## Bacteroides thetaiotaomicron BT_4367 Putative outer membrane protein

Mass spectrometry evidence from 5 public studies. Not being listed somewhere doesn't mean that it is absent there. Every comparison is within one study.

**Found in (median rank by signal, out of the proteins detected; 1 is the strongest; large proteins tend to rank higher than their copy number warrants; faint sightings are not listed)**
- cultured cells  rank 650 of 2000 (3 studies, 540 to 1100)
- cultured cells (Bacteroides thetaiotaomicron with Agathobacter rectalis)  rank 1200 of 2000 (1 study)

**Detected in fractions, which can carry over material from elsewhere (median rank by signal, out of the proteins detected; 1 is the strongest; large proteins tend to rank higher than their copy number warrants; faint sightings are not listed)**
- cultured cells, outer membrane vesicles  rank 83 of 760 (1 study)
- cultured cells, membranes  rank 180 of 3200 (1 study)